## Rattus norvegicus Timm17a Mitochondrial import inner membrane translocase subunit Tim17-A

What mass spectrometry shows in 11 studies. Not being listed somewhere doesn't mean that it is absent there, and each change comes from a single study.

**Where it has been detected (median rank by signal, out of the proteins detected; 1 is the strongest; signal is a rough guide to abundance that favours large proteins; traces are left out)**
• INS-1E cells: no. 3100 of 10000 (1 study)
• PC12 cells: no. 2300 of 3600 (1 study)
• left ventricle: no. 2900 of 5400 (1 study)
• atrial cardiomyocytes: no. 2800 of 4400 (1 study)
• right ventricle: no. 3100 of 5300 (1 study)
• heart: no. 2900 of 4600 (5 studies, 1100 to 3600)

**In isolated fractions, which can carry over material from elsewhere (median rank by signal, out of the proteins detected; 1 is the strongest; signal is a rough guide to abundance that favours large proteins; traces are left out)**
• INS-1E cells, nucleus: no. 1500 of 9300 (1 study)
• INS-1E cells, membranes: no. 1800 of 9300 (1 study)

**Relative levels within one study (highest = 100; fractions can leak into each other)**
• right ventricle 100, left ventricle 92, left atrium 25, right atrium 24
• fractions of INS-1E cells: nucleus 100, membranes 56, whole 28

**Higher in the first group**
• colonic epithelial cells isolated from male Wistar Munich rats; bile acid diet (1% w/w, 10 days) vs control diet: 1.3× (n=5)

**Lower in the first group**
• neonatal rat ventricular myocytes in culture; Tbx18 transduction vs GFP transduction: 1.4× (n=5)

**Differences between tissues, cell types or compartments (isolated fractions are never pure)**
• Rattus norvegicus INS-1E cells; membrane fraction vs total lysate: 1.6× higher (n=3)
• Rattus norvegicus INS-1E cells; nucleus vs total lysate: 2.9× higher (n=3)
• heart tissue of rats; left atrium vs left ventricle: 3.6× lower (n=3)
• heart tissue of rats; right atrium vs right ventricle: 2.9× lower (n=3)